== Nitrogen- and sulfur-containing compatible solutes and amino acids in the sea-ice diatom Fragilariopsis cylindrus ==

Axenic cultures of the Antarctic sea-ice diatom Fragilariopsis cylindrus were grown at -1 °C in artificial seawater of salinity 31 under saturating light and harvested in exponential growth. Cell extracts were analysed with a targeted HILIC LC-MS panel, run in positive ion mode, that covers compatible solutes such as betaines and DMSP along with free amino acids. Compatible solutes are small organic molecules that cells accumulate to balance external salinity and to protect proteins against cold and freezing.

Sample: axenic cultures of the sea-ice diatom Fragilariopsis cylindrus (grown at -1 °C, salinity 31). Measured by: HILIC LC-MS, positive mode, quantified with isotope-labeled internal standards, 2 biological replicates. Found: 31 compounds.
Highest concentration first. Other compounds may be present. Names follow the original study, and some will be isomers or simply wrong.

rank	name
1	Homarine
2	Ornithine
3	Glutamic acid
4	Lysine
5	Proline
6	Arginine
7	Alanine
8	Aspartic acid
9	Dimethylsulfoniopropionate
10	Betaine
11	Tyrosine
12	Glutamine
13	Methionine
14	Threonine
15	Homoserine
16	Leucine or Isoleucine
17	Serine
18	Asparagine
19	S-Adenosylmethionine
20	Choline
21	Glycine
22	Histidine
23	Glucosylglycerol
24	Sarcosine
25	Carnitine
26	trans-4-Hydroxyproline
27	N6-Acetyllysine
28	S-Adenosylhomocysteine
29	Trimethylamine N-oxide
30	Ectoine
31	Stachydrine

Homarine, a pyridinium betaine, ranks first, followed by ornithine and glutamate. The panel is targeted, so sulfonates such as isethionic acid, measured in negative ion mode, are not part of this list.